Retinol-binding protein 3 (RBP3), Homo sapiens

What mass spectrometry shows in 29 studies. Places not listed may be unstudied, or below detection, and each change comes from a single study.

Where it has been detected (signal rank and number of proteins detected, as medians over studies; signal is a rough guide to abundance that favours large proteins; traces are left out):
* vitreous humor: rank 17 of 600 (4 studies, 10 to 24)
* aqueous humor: rank 23 of 700 (7 studies, 16 to 45)
* neural retina: rank 52 of 810 (1 study)
* lens capsule: rank 56 of 680 (2 studies, 48 to 63)
* retina: rank 240 of 4100 (2 studies, 8 to 480)
* inner limiting membrane: rank 130 of 670 (1 study)
* anterior lens capsule: rank 520 of 5500 (1 study)
* epiretinal membrane: rank 260 of 1200 (1 study)
* lens: rank 610 of 980 (1 study)
* colon goblet cells: rank 1800 of 6800 (1 study)
* colon organoids: rank 2900 of 7500 (1 study)
* transplanted colon organoids: rank 2400 of 4700 (1 study)

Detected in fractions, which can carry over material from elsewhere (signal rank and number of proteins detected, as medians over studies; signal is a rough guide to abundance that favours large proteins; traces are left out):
* vitreous humor, depleted of abundant proteins: rank 4 of 210 (1 study)
* retinal pigment epithelium, mitochondria-enriched fraction: rank 45 of 4100 (1 study)
* retina, RIPA buffer extract: rank 64 of 4600 (1 study)
* aqueous humor, depleted of abundant proteins: rank 36 of 530 (1 study)
* retina, lysis buffer extract: rank 160 of 4400 (1 study)
* retina, extracellular vesicles: rank 280 of 1300 (1 study)
* hippocampus, lysis buffer extract: rank 620 of 4300 (1 study)
* cerebrospinal fluid, bead-enriched fraction: rank 380 of 1500 (1 study)
* ASC52telo cells, extracellular vesicles: rank 780 of 3700 (1 study)
* hippocampus, RIPA buffer extract: rank 860 of 4200 (1 study)
* HBEC34-KT cells, culture medium: rank 1100 of 5000 (1 study)

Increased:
* TBXT-inhibiting DARPin D4 vs control DARPin E3_5, both with IGFBP3 knockout [human UM-Chor1 chordoma cells expressing Cas9]: 2.6x (n=3)

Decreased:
* etoposide-resistant WERI-ETOR vs parental WERI-RB1 [human WERI-RB1 retinoblastoma cells]: 2x (n=5)

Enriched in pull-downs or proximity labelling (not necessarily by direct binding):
* nanoparticle set B enrichment vs no nanoparticles [human cerebrospinal fluid peptides in the flow-through of mixed-mode anion exchange glycopeptide enrichment]: quantified only in Nanoparticle B (n=2)

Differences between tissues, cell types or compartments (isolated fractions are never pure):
* extracellular vesicles vs input CSF [Homo sapiens cerebrospinal fluid]: 8.9x higher (n=2, technical repeats)